**Dmel\CG31075 – Uncharacterized protein, isoform A, Drosophila melanogaster**

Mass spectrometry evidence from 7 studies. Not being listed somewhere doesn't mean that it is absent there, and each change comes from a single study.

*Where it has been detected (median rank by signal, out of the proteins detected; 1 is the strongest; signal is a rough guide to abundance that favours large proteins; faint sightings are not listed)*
prepupa | no. 100 of 6900 (1 study)
larva | no. 260 of 5100 (2 studies, 85 to 420)
flight muscle | no. 270 of 2200 (1 study)
embryo | no. 250 of 1600 (1 study)
testis | no. 490 of 5700 (1 study)
S2 cells (Drosophila melanogaster with Cricket paralysis virus) | no. 370 of 1400 (1 study)
S2 cells | no. 380 of 1400 (1 study)

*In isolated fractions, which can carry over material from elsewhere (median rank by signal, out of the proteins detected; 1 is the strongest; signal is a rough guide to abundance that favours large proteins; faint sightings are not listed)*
L2-4 cells, cytoplasm | no. 220 of 3300 (1 study)
L2-4 cells, membranes | no. 400 of 3900 (1 study)
L2-4 cells, soluble nuclear extract | no. 480 of 3800 (1 study)
L2-4 cells, chromatin | no. 520 of 3400 (1 study)

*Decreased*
adult female Drosophila melanogaster at day 4 | Lsp2 RNAi vs lacZ RNAi control | 1.5× (n=6)
fat body of third instar Drosophila melanogaster larvae | POLγ exonuclease-deficient mtDNA mutator vs tamas wild-type control | 3.2× (n=4)
whole third instar Drosophila melanogaster larvae | POLγ exonuclease-deficient mtDNA mutator vs tamas wild-type control | 2.4× (n=4)
Drosophila melanogaster prepupae | Lsp2 knockdown vs control | 2× (n=6)